# inosine-5'-monophosphate dehydrogenase (guaB1) in Haloferax volcanii [HVO_1273]

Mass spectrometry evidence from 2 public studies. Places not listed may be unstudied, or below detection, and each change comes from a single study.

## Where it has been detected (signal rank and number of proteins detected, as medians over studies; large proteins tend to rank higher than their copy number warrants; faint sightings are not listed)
- cultured cells  no. 230 of 2200 (1 study)

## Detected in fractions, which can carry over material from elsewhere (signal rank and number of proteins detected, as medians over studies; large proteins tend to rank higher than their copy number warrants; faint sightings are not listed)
- cultured cells, soluble fraction  no. 180 of 2200 (1 study)
- cultured cells, membranes  no. 390 of 2200 (1 study)